Title: Caenorhabditis elegans C37A5.3 FIP (Fungus-Induced Protein) Related

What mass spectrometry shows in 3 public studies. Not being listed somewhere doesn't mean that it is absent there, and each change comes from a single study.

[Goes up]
• single whole adult Caenorhabditis elegans worms | adult day 10 vs adult day 5 | 3.5-fold (n=10)
• whole L1 larvae of Caenorhabditis elegans lin-52(n771) mutants | UV-B (60 mJ/cm2, 6 h) vs mock treatment | 3.7-fold (n=5)
• whole adult Caenorhabditis elegans worms fed E. coli HT115 | ncl-1 RNAi vs control RNAi at adult day 12 | 1.8-fold (n=5)